Title: Dmel\CG14883 – FI21838p1 in Drosophila melanogaster

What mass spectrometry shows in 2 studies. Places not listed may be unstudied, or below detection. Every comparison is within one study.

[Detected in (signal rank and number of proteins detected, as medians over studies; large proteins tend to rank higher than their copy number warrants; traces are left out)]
• S2R+ cells [rank 2900 of 4300 (1 study)]

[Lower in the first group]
• P. entomophila infection (16 h) vs uninfected — dissected guts of adult male Drosophila melanogaster — 1.8× (n=5)
• P. entomophila infection (16 h) vs uninfected — dissected guts of adult female Drosophila melanogaster — 2.1× (n=5)